KDSR 3-ketodihydrosphingosine reductase, Canis lupus

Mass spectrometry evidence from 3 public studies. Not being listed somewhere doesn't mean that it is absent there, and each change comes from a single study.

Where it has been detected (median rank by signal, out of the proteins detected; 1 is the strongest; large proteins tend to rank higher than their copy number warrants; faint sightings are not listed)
- endothelial colony-forming cells [#2900 of 7200 (1 study)]

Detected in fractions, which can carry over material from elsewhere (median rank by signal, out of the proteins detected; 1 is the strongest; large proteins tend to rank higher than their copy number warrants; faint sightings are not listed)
- ileum, mucus [#700 of 3100 (1 study)]

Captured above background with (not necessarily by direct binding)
- claudin 10b pull-down vs GFP alone, in anti-GFP pull-downs from MDCK-C7 cells expressing tagged human claudins or GFP: 4.2× (n=4)
- claudin 12 pull-down vs GFP alone, in anti-GFP pull-downs from MDCK-C7 cells expressing tagged human claudins or GFP: quantified only in Claudin 12 (n=4)